# Night versus day metabolites in cardiomyocyte Rev-erb alpha/beta knockout mouse heart ventricles (ZT18 vs ZT6)

Ventricles from male mice lacking the clock repressors Rev-erb alpha and beta in cardiomyocytes were collected at ZT6 (mid-light, rest phase) and ZT18 (mid-dark, active and feeding phase). Comparing the two times shows which day-night metabolic swings remain when the cardiomyocyte clock output through Rev-erb is lost. Metabolites were measured with a targeted LC-MS/MS panel.

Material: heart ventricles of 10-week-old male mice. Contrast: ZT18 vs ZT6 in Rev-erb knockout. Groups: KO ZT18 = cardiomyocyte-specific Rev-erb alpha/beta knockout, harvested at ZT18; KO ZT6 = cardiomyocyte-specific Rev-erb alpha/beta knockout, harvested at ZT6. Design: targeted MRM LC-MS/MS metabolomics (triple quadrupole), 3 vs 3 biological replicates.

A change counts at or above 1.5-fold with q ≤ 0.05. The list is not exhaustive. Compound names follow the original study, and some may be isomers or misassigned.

Of 65 compounds tested, 5 were higher and 2 lower in “KO ZT18” than in “KO ZT6”.

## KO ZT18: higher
molecule,fold change,same direction in
Spermidine,12×,3/3
Methionine,2.3×,3/3
Proline,2.1×,3/3
Tyrosine,1.8×,3/3
Glycerol 3-phosphate,1.7×,3/3

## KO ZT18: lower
metabolite,fold change,same direction in
CAR 16:0,11×,3/3
Spermine,3.6×,3/3

Palmitoylcarnitine (CAR 16:0) is higher in the rest phase (ZT6) in knockout hearts. Spermidine rises sharply at ZT18 while spermine falls, so the polyamine balance in knockout hearts shifts with time of day.